# SLC39A13 Zinc transporter ZIP13 in Homo sapiens

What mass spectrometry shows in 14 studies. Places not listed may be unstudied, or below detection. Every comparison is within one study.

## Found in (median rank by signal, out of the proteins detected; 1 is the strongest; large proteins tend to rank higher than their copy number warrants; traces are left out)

• N/TERT-1 keratinocytes — rank 4100 of 6900 (1 study)
• HT-1080 cells — rank 4700 of 8900 (1 study)
• valve interstitial cells — rank 4700 of 7600 (1 study)

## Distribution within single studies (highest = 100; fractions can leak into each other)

• BT-549 cells 100, SK-BR-3 cells 79, HCC70 cells 44, HCC1569 cells 37, down to LCC2 cells 20
• MDA-MB-157 cells 100, HCC38 cells 71, SUM149PT cells 67, BT-20 cells 55, down to MCF7 cells 25
• MDA-MB-231 cells 100, BT-549 cells 67, SUM185PE cells 64, HCC2157 cells 57, down to HCC1599 cells 23
• RPMI-8402 cells 100, COG-LL-355h cells 96, TMD5 cells 79, SEM cells 78, down to 697 cells 24
• fractions of MDA-MB-231 cells: motile vesicles 100, large extracellular vesicles 91, blebbisomes 52, small extracellular vesicles 2

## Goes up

• human Calu-3 lung adenocarcinoma cells | alpha variant SARS-CoV-2 (7 days) vs not infected | 1.3-fold (n=3)
• embryoid bodies differentiated from human HS980 embryonic stem cells vs human HS980 embryonic stem cells | embryoid body differentiation vs undifferentiated stem cells | 1.4-fold (n=3)
• patient-derived GNS166 glioma stem cells cultured as adherent neural stem cell cultures | 5 µM FRB44 vs untreated | 1.9-fold (n=4)
• proliferative early-passage human IMR90 lung fibroblasts | Inflachromene (5 days) vs untreated | 1.5-fold (n=3)
• human MDA-MB-231 breast cancer cells | palbociclib (7 days) vs DMSO, in serum-containing medium | 1.8-fold (n=2)
• human MDA-MB-231 breast cancer cells | palbociclib (7 days) vs DMSO, serum-free medium for the last 24 h | 2.2-fold (n=3)
• human RPE1 cells arrested in G1 with palbociclib | palbociclib 6 days vs 2 days | 1.5-fold (n=3)
• human RPE1 cells arrested in G1 with palbociclib | palbociclib alone (enlarged) vs palbociclib plus Torin1 for 6 days | 1.4-fold (n=3)

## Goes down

• in vitro differentiated human SGBS adipocytes | 10 µM TCBPS vs DMSO (8 days) | 3.1-fold (n=4)

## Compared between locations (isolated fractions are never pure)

• extracellular vesicles from human MDA-MB-231 breast cancer cells | MoVes vs small EVs | 48-fold higher (n=3)